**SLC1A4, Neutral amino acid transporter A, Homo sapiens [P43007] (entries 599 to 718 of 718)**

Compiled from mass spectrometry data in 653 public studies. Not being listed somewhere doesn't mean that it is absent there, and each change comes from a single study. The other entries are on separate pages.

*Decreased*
- doxycycline-induced EWSR1-ERG knockdown vs untreated — human CHLA-25 Ewing sarcoma cells with doxycycline-inducible EWSR1-ERG shRNA — 1.7-fold (n=3)
- differentiated cells vs stem cells — differentiated epithelial cells of human colon organoids grown in vitro vs stem cells of human colon organoids grown in vitro — 1.9-fold (n=3)
- conversion into adipocyte-like cells vs non-converted fibroblasts — normal human dermal fibroblasts cultured in vitro — quantified only in Fibroblasts (n=6)
- 90 days of differentiation vs undifferentiated stem cells — human neocortex-derived neuroepithelial stem cell cultures — 4.1-fold (n=3)
- 120 days of differentiation vs undifferentiated stem cells — human neocortex-derived neuroepithelial stem cell cultures — 3.9-fold (n=2)
- rosiglitazone vs solvent control — adipocytes differentiated in culture from stromal vascular fraction cells of human subcutaneous adipose tissue — 4.1-fold (n=7)
- doxycycline-induced EWSR1-FLI1 knockdown vs untreated — human EW-22 Ewing sarcoma cells with doxycycline-inducible EWSR1-FLI1 shRNA — 3-fold (n=3)
- doxycycline-induced EWSR1-ERG knockdown vs untreated — human EW-3 Ewing sarcoma cells with doxycycline-inducible EWSR1-ERG shRNA — 2.2-fold (n=3)
- doxycycline-induced EWSR1-FLI1 knockdown vs untreated — human EW-7 Ewing sarcoma cells with doxycycline-inducible EWSR1-FLI1 shRNA — 2.5-fold (n=3)
- invasive carcinoma vs FOXJ1-negative epithelium — laser-microdissected epithelial cells from human fallopian tube lesions and high-grade serous carcinoma — 1.9-fold (n=6)
- TGFB1 (10 ng/mL, 48 h) vs untreated — human HCCLM3 hepatocellular carcinoma cells — 2.4-fold (n=3)
- BRG1 knockout after 8 months vs early time point — human HCT116 colorectal cancer cells — 1.4-fold (n=2)
- chronic heat stress 39 °C for 4 days vs 37 °C, wild type — human HEK293T cells — 2.1-fold (n=3)
- vaccinia virus 18 h vs 18 h mock — human HFFF-TERT fibroblasts — 1.4-fold (n=3)
- vaccinia virus infection (18 h) vs mock — human HFFF-TERT fibroblasts, cell-surface glycoprotein enrichment — 1.7-fold (n=2)
- sodium butyrate (0.5 mM, 5 days) vs undifferentiated — human HL-60 clone 15 cells — 1.6-fold (n=4)
- sodium butyrate plus IL-5 (5 days) vs undifferentiated — human HL-60 clone 15 cells — 1.7-fold (n=4)
- elesclomol with CuCl2 vs vehicle (DMSO) — human HT-1080 fibrosarcoma cells — 1.4-fold (n=3)
- replicative senescent vs proliferative — NP-40-insoluble fraction of human IMR90 lung fibroblasts — 1.7-fold (n=4)
- replicative senescent vs proliferative — NP-40-soluble fraction of human IMR90 lung fibroblasts — 2.1-fold (n=4)
- replicative senescent vs proliferative, both ATP-supplemented — NP-40-soluble fraction of human IMR90 lung fibroblasts — 1.7-fold (n=4)
- replicative senescent vs proliferative — total lysate of human IMR90 lung fibroblasts — 1.6-fold (n=4)
- Inflachromene (5 days) vs untreated — proliferative early-passage human IMR90 lung fibroblasts — 4.4-fold (n=3)
- replicative senescence vs proliferative cells — human IMR90 lung fibroblasts — 1.5-fold (n=4)
- replicative senescence vs proliferative — human IMR90 lung fibroblasts — 1.6-fold (n=4)
- replicative senescence vs proliferative, both treated with 8 uM Bortezomib for 4 h — human IMR90 lung fibroblasts — 1.6-fold (n=4)
- iPSC 201B7 vs parental dermal fibroblasts — human induced pluripotent stem cells 201B7 vs human dermal fibroblasts HDF1388 in culture — 9.7-fold (n=3)
- IL-4 (48 h) vs untreated — macrophages differentiated from human induced pluripotent stem cells — 3.9-fold (n=3)
- HSV-1 (MOI 0.1, 5 days) vs mock infection — human iPSC-derived (KOLF2.1J) neurons differentiated for 21 days — 1.9-fold (n=3)
- HSV-1 (MOI 1, 5 days) vs mock infection — human iPSC-derived (KOLF2.1J) neurons differentiated for 21 days — 2.7-fold (n=3)
- basal-out suspension culture vs Matrigel culture, both in differentiation medium for 6 days — human jejunal enteroids derived from adult stem cells — 2.8-fold (n=4)
- apical-out suspension culture vs Matrigel culture, both in differentiation medium for 6 days — human jejunal enteroids derived from adult stem cells — quantified only in Matrigel enteroids (n=4)
- CTL019 CAR-T cells (3 days) vs no CAR-T cells, non-targeting control — human JeKo-1 mantle cell lymphoma cells with CRISPR activation — 2.2-fold (n=3)
- chronic BRAF-inhibitor resistant vs parental, both DMSO-treated — human K029A melanoma cells — 6.2-fold (n=3)
- pitavastatin plus GGPP vs pitavastatin alone, in BRAF-inhibitor resistant cells — human K029A melanoma cells — 1.4-fold (n=3)
- CDS2 knockout vs control sgRNA — human K562 leukemia cells — 2.1-fold (n=4)
- CL1-5 cell line vs CL1-0 cell line — membrane proteins from human lung adenocarcinoma cell lines — 25-fold (n=3)
- dexamethasone plus spironolactone 10 µM vs solvent control — human MM1.S multiple myeloma cells — 1.9-fold (n=4)
- 100 nM crenolanib vs DMSO control — human MOLM-14 acute myeloid leukemia cells — 1.7-fold (n=3)
- crenolanib plus HPI-1 combination vs DMSO control — human MOLM-14 acute myeloid leukemia cells — 1.6-fold (n=3)
- 100 nM crenolanib vs DMSO control — extracellular vesicles secreted by human MOLM-14 acute myeloid leukemia cells — 1.7-fold (n=3)
- 10 nM crenolanib plus 50 nM HPI-1 vs DMSO control — extracellular vesicles secreted by human MOLM-14 acute myeloid leukemia cells — 1.6-fold (n=3)
- M2a (M-CSF, then IL-4 and IL-13) vs M1 (GM-CSF, then LPS and IFN-γ) — primary human monocyte-derived macrophages differentiated in vitro from blood CD14+ monocytes — 9.6-fold (n=4)
- M2c (M-CSF, then IL-10) vs M1 (GM-CSF, then LPS and IFN-γ) — primary human monocyte-derived macrophages differentiated in vitro from blood CD14+ monocytes — 6-fold (n=4)
- ALAS1 sgRNA vs scrambled sgRNA, 6 days after doxycycline — human OCI-AML3 acute myeloid leukemia cells with doxycycline-induced sgRNA expression — 1.5-fold (n=4)
- 500 nM brequinar (24 h) vs DMSO — human PaTu-8988T pancreatic cancer cells — 1.3-fold (n=3)
- doxycycline-induced EWSR1-FLI1 knockdown vs untreated — human POE Ewing sarcoma cells with doxycycline-inducible EWSR1-FLI1 shRNA — 2.2-fold (n=3)
- JNJ-64619178 plus indisulam (96 h) vs DMSO — human PSN1 pancreatic cancer cells — 2.1-fold (n=8)
- 10 µM TBBPS vs DMSO (8 days) — in vitro differentiated human SGBS adipocytes — 1.6-fold (n=4)
- 10 µM TCBPS vs DMSO (8 days) — in vitro differentiated human SGBS adipocytes — 1.5-fold (n=4)
- retinoic acid then retinoic acid plus TPA in 10% FBS for 6 days vs undifferentiated — human SH-SY5Y neuroblastoma cells — 2.1-fold (n=3)
- 8 weeks of endurance training (resting biopsy) vs baseline resting — vastus lateralis muscle biopsies of sedentary adults with overweight or obesity — 1.6-fold (n=25)
- doxycycline-induced EWSR1-FLI1 knockdown vs untreated — human SK-ES-1 Ewing sarcoma cells with doxycycline-inducible EWSR1-FLI1 shRNA — 1.8-fold (n=3)
- chronic vs acute stimulation at day 6 — in vitro stimulated primary human T cells — 3.5-fold (n=3)
- chronic vs acute stimulation at day 8 — in vitro stimulated primary human T cells — 3.3-fold (n=3)
- doxycycline-induced EWSR1-FLI1 knockdown vs untreated — human TC-32 Ewing sarcoma cells with doxycycline-inducible EWSR1-FLI1 shRNA — 1.7-fold (n=3)
- prostratin vs untreated — human U937 promonocytic cells — 1.6-fold (n=3)
- DON plus prostratin vs untreated — human U937 promonocytic cells — 2-fold (n=3)
- TBXT-inhibiting DARPin D4 vs control DARPin E3_5, both with non-targeting sgRNA — human UM-Chor1 chordoma cells expressing Cas9 — 1.9-fold (n=3)
- TBXT-inhibiting DARPin D4 vs control DARPin E3_5, both with IGFBP3 knockout — human UM-Chor1 chordoma cells expressing Cas9 — 1.7-fold (n=3)
- reconditioning with whole blood vs decellularized — tissue-engineered human veins — 1.7-fold (n=15)
- TA shRNA knockdown vs wild type (10 days) — human WaGa Merkel cell carcinoma cells — 2-fold (n=3)
- aging vs control — human WI-38 fibroblast cells — 2.3-fold

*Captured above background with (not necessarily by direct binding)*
- wild-type KRAS PhastID pull-down vs no-bait control — PhastID proximity-labeling streptavidin pull-downs from human A549 cells — quantified only in KRAS WT bait (n=3)
- KRAS G12C PhastID pull-down vs no-bait control — PhastID proximity-labeling streptavidin pull-downs from human A549 cells — quantified only in KRAS G12C bait (n=3)
- CD9-TurboID vs cytosolic TurboID, 240 min biotin — streptavidin pull-downs of biotinylated proteins from CD9-knockout human A549 lung epithelial cells — quantified only in CD9 uninfected 240 min (n=3)
- MyrPalm-BirA* with biotin vs non-targeted BirA* — streptavidin pull-downs from sucrose-gradient fractions of human cells expressing MyrPalm-BirA* vs streptavidin pull-downs from sucrose-gradient fractions of human cells expressing BirA* — quantified only in MyrPalm plus biotin (n=2)
- Kir2.1 wild-type BioID vs transmembrane control BioID — BirA*-FLAG bait BioID streptavidin pull-downs from human Flp-In T-REx 293 cells — quantified only in Kir2.1 WT (n=3)
- biotinylated glycoproteins vs non-biotinylated background, parental cells — cell surface of human 293T cells — 59-fold (n=4)
- biotinylated glycoproteins vs non-biotinylated background, TECPR2 mutant cells — cell surface of human 293T cells — 150-fold (n=4)
- galectin-9 IP vs isotype IgG IP — anti-galectin-9 immunoprecipitates from human monocyte-derived dendritic cells vs anti-IgG isotype control immunoprecipitates from human monocyte-derived dendritic cells — quantified only in Gal9 IP (n=3)
- 673A-MA probe pull-down vs DMSO no-probe control — streptavidin pull-downs from human cells with doxycycline-induced NRAS Q61R expression after 14 days of senescence induction — 8-fold (n=4)
- endocytosed biotinylated capture vs control capture, hypoxia — streptavidin pull-downs from patient-derived glioblastoma culture U3047MG — quantified only in Endocytosed hypoxia (n=3)
- surface-biotinylated capture vs control capture, hypoxia — streptavidin pull-downs from patient-derived glioblastoma culture U3017MG — quantified only in Surface hypoxia (n=3)
- endocytosed biotinylated capture vs control capture, hypoxia — streptavidin pull-downs from patient-derived glioblastoma culture U3017MG — quantified only in Endocytosed hypoxia (n=3)
- surface biotinylation pull-down vs non-biotinylated control — KMT2A-rearranged B-cell precursor acute lymphoblastic leukemia patient-derived xenograft cells isolated from spleens of NSG mice — quantified only in Biotinylated (n=11)
- probe 12 pull-down vs DMSO — streptavidin pull-downs from human RAMOS cells labelled in cells with an alkyne probe — quantified only in acrylamide probe 12 (n=3)
- basolateral biotinylated pull-down vs non-biotinylated background — NeutrAvidin pull-downs from polarized human T84 cell monolayers on transwell inserts — 2.5-fold (n=4)

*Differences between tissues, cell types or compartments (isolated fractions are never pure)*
- density fraction 8 vs fraction 1 — extracellular vesicles isolated by density gradient from postmortem brain tissue of individuals with Alzheimer's disease — 1.8-fold higher (n=5)
- P1 subpopulation vs unfractionated bulk sEVs — Homo sapiens cardiac progenitor cells extracellular vesicles — 2.5-fold higher (n=4)
- membrane/organelle fraction vs cytosol, resting cells — Homo sapiens CD4+ T cells — 3.1-fold higher (n=3)
- isolated cerebral vessels vs bulk cortical tissue — cortical brain tissue of healthy adult humans — 2.6-fold lower (n=4)
- exomeres vs extracellular vesicle pellet, 2D culture — conditioned medium of human DiFi colorectal cancer cells — quantified only in EV pellet 2D (n=3)
- supermeres vs extracellular vesicle pellet, 2D culture — conditioned medium of human DiFi colorectal cancer cells — quantified only in EV pellet 2D (n=3)
- supermeres vs extracellular vesicle pellet, 3D culture — conditioned medium of human DiFi colorectal cancer cells — quantified only in EV pellet 3D (n=3)
- non-vesicular fraction vs small EVs — conditioned medium of human DiFi colorectal cancer cells grown in a 3D hollow-fiber bioreactor — quantified only in Small EVs (n=4)
- fibroblasts vs iPSCs — Homo sapiens — 14-fold higher (n=3)
- nuclear vs cytoplasmic fraction, mock-infected — Homo sapiens foreskin fibroblasts — 3.1-fold higher (n=3)
- HBMEC/ciB vs hCMEC/D3 plasma membrane — Homo sapiens plasma membrane — 7.7-fold lower (n=3)
- plasma membrane vs crude membrane in hCMEC/D3 cells — Homo sapiens hCMEC/D3 cells — 1.7-fold higher (n=3)
- HepG2 cells vs PH5CH hepatocytes — Homo sapiens — 10-fold higher (n=3)
- 30,000 g pellet vs 10,000 g pellet — extracellular vesicles from conditioned medium of human Jurkat cells — 2.3-fold higher (n=3)
- 100,000 g pellet vs 10,000 g pellet — extracellular vesicles from conditioned medium of human Jurkat cells — 3.2-fold higher (n=3)
- KURAMOCHI vs CAOV3 cells — Homo sapiens — quantified only in CAOV3 (n=6)
- MoVes vs small EVs — extracellular vesicles from human MDA-MB-231 breast cancer cells — 1.6-fold lower (n=3)
- nucleus vs cytosol — human neural stem cells — 2.7-fold higher (n=4)
- large EVs vs small EVs, both from non-demented controls — Homo sapiens prefrontal cortex — 2.2-fold higher (n=3, technical repeats)
- RS4;11 B-ALL cells vs EBV B lymphoblastoid cells — Homo sapiens cell surface — 2.5-fold higher (n=3)
- skull vs pelvis — Homo sapiens — 1.6-fold lower (n=15)
- small extracellular vesicles vs cell lysate — human SW480 colorectal cancer cells — quantified only in SW480 sEV (n=3)
- large extracellular vesicles vs cell lysate — human SW480 colorectal cancer cells — quantified only in SW480 lEV (n=3)
- small membrane-bound remnants vs cell lysate — human SW480 colorectal cancer cells — quantified only in SW480 sMB-R (n=3)
- small extracellular vesicles vs cell lysate — human SW620 colorectal cancer cells — quantified only in SW620 sEV (n=3)
- large extracellular vesicles vs cell lysate — human SW620 colorectal cancer cells — quantified only in SW620 lEV (n=3)
- small membrane-bound remnants vs cell lysate — human SW620 colorectal cancer cells — quantified only in SW620 sMB-R (n=3)
- fibroblast-like synoviocytes vs mesenchymal stromal cells — Homo sapiens — 2.8-fold lower (n=5)
- extracellular vesicles vs whole cell lysate — Homo sapiens trophectoderm stem cells — quantified only in EVs (n=6)
- white matter vs cortex in control brain — laser-microdissected formalin-fixed post-mortem human brain tissue — 16-fold lower (n=3)

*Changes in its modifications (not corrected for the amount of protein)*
- K239 acetylation (P43007): MS-275 (3 µM, 24 h) vs untreated — human HAP1 cells — 1.5-fold higher (n=3)
- K501 ubiquitination (GlyGly on lysine) (P43007): serpinc1 overexpression vs control lentivirus — human HepG2 cells stably transduced with lentivirus — 1.9-fold higher (n=3)
- K501 ubiquitination (GlyGly-lysine) (P43007): TRAF7 knockdown vs GFP shRNA control — human meningeal cells derived from primary cells, cultured in vitro — 4.2-fold higher (n=3)
- K528 ubiquitination (GlyGly-lysine) (P43007): TRAF7 knockdown vs GFP shRNA control — human meningeal cells derived from primary cells, cultured in vitro — 2.5-fold higher (n=3)
- S502 phosphorylation (P43007): 30 min anti-IgM stimulation vs unstimulated, both with DMSO solvent — human BL-2 Burkitt lymphoma cells — 1.4-fold higher (n=2)
- S507 phosphorylation (P43007): z-VAD-FMK added to carfilzomib vs carfilzomib alone — human MM.1S multiple myeloma cells — 2.8-fold higher (n=3)
- S507 phosphorylation (P43007): 2 µM rosiglitazone vs solvent control — differentiated human SGBS adipocytes at day 12 — quantified only in solvent (n=4)
- S507 phosphorylation (P43007): differentiated adipocytes (solvent) vs preadipocytes — differentiated human SGBS adipocytes at day 12 vs human SGBS preadipocytes — quantified only in solvent (n=4)
- S507 phosphorylation (P43007): hypoxia and glucose deprivation vs normoxia and glucose-replete — human T24 bladder cancer cells — 2.5-fold lower (n=3)
- S521 phosphorylation (P43007): activation for 6 h vs unstimulated — human Jurkat T cells — 3.1-fold lower (n=3)
- S527 phosphorylation (P43007): 10% serum (10 min) vs untreated — human HaCaT cells — 20-fold lower (n=4)
- S527 phosphorylation (P43007): DYRK1A knockdown (doxycycline 72 h) vs same cells without doxycycline — human U251 glioblastoma cells carrying doxycycline-inducible shRNA — 3-fold lower (n=4)